drongo – Drongo, isoform I in Drosophila melanogaster

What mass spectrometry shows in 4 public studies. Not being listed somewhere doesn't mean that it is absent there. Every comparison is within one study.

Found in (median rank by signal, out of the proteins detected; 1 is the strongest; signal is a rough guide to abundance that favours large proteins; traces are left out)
  testis; no. 3400 of 5700 (1 study)
  larva; no. 3400 of 5000 (1 study)

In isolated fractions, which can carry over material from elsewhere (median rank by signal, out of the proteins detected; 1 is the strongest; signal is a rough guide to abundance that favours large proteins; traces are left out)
  L2-4 cells, soluble nuclear extract; no. 1100 of 3800 (1 study)

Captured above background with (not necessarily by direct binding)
  detour:GFP pull-down vs GFP alone — anti-GFP pull-downs from Drosophila S2 cells vs anti-GFP pull-downs from Drosophila S2 cells expressing GFP — quantified only in detour:GFP (n=3)